# Homo sapiens ABHD13 – Protein ABHD13

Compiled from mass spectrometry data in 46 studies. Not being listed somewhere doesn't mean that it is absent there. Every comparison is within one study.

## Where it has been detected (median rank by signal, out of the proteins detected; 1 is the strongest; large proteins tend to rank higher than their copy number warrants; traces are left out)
bronchial epithelial cells: no. 1500 of 3700 (1 study)
bile duct: no. 2800 of 4600 (1 study)
patient-derived tumoroids: no. 3500 of 6600 (1 study)
NCI-H660 cells: no. 4300 of 9500 (1 study)
liver: no. 3100 of 4600 (1 study)
CD4+ T cells: no. 4300 of 7700 (1 study)
A673 cells: no. 3900 of 6300 (1 study)
D283 Med cells: no. 4800 of 9600 (1 study)
HCT116 cells: no. 4400 of 7400 (1 study)
iPSC-derived macrophages: no. 5000 of 9100 (1 study)
umbilical vein endothelial cells: no. 4200 of 6500 (1 study)
A375 cells: no. 4400 of 7000 (2 studies, 4200 to 4600)
U2OS cells: no. 4900 of 8700 (1 study)
iPSC-derived endothelial cells: no. 4300 of 6700 (1 study)
N/TERT-1 keratinocytes: no. 4400 of 6900 (1 study)
endothelial colony forming cells: no. 4800 of 8300 (1 study)
iPSC-derived dopaminergic neurons: no. 5100 of 8800 (1 study)
HT-29 cells: no. 5000 of 8300 (2 studies, 4400 to 5500)
organotypic epidermis: no. 4500 of 6700 (1 study)
LNCaP cells: no. 5100 of 8800 (1 study)
HepG2 cells: no. 5200 of 8900 (2 studies, 3800 to 6600)
articular chondrocytes: no. 4700 of 7200 (1 study)
SW1463 cells: no. 5200 of 8600 (1 study)
iPSC-derived neurons: no. 4900 of 7600 (2 studies, 4400 to 5300)
induced pluripotent stem cells: no. 5000 of 7600 (2 studies, 4700 to 5200)
PC-3 cells: no. 5400 of 9000 (1 study)
BE(2)-C cells: no. 5100 of 7400 (1 study)
MDA-MB-231 cells: no. 5900 of 9400 (1 study)
SH-SY5Y cells: no. 5800 of 8400 (2 studies, 5100 to 6500)
kidney tubular epithelial cells: no. 6300 of 9200 (1 study)
prostate cancer cells: no. 6500 of 9600 (1 study)
iPSC-derived cardiomyocytes: no. 7300 of 11000 (1 study)
Merkel cell carcinoma xenograft tumor (Homo sapiens with Mus musculus): no. 7500 of 11000 (1 study)

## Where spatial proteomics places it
golgi apparatus: SGBS adipocytes
Golgi apparatus: iNeurons

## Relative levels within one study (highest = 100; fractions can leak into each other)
HCC1143 cells 100, T47D cells 94, MDA-MB-157 cells 75, BT-20 cells 62, down to MCF7 cells 47

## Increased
cultured human cells; STM METTL3 inhibitor vs DMSO: 1.4× (n=4)
human KOLF2.1J iPSCs differentiated into neurons in culture; day 7 of neuronal differentiation vs undifferentiated iPSCs: 6.9× (n=5)
human KOLF2.1J iPSCs differentiated into neurons in culture; day 10 of neuronal differentiation vs undifferentiated iPSCs: 3.8× (n=5)
human KOLF2.1J iPSCs differentiated into neurons in culture; day 14 of neuronal differentiation vs undifferentiated iPSCs: 3× (n=5)
human KOLF2.1J iPSCs differentiated into neurons in culture; day 21 of neuronal differentiation vs undifferentiated iPSCs: 2.6× (n=5)
human Ff-I01 iPSCs differentiated into hepatocyte-like cells in 2D culture; day 11 of differentiation vs day 0 iPSCs: 1.5× (n=3)
human Ff-I01 iPSCs differentiated into hepatocyte-like cells in 2D culture; day 13 of differentiation vs day 0 iPSCs: 2.2× (n=3)
human Ff-I01 iPSCs differentiated into hepatocyte-like cells in 2D culture; day 17 of differentiation vs day 0 iPSCs: 3.1× (n=2)
human Ff-I01 iPSCs differentiated into hepatocyte-like cells in 2D culture; day 21 of differentiation vs day 0 iPSCs: 2.2× (n=3)
cytosolic fraction of human MB135 myoblasts with inducible PABPN1 Ala16; doxycycline-induced expanded PABPN1 (Ala16) vs vehicle: 3× (n=3)
human OCI-Ly8 diffuse large B cell lymphoma cells; EZH2 inhibitor vs DMSO: 1.8× (n=4)
PMA-differentiated human THP-1 macrophages vs human THP-1 cells; PMA-differentiated M0 macrophages vs undifferentiated THP-1 monocytes: 2.1× (n=3)

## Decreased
human SW1222 colorectal cancer cells; acidic pH 6.4 vs pH 7.4, both in hypoxia: 1.9× (n=3)

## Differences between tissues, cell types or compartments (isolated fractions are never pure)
Homo sapiens A549 cells; late vs early endosomes, infected without amphotericin B: 3.7× lower (n=3)
Homo sapiens CD4+ T cells; membrane/organelle fraction vs cytosol, resting cells: 2.1× higher (n=3)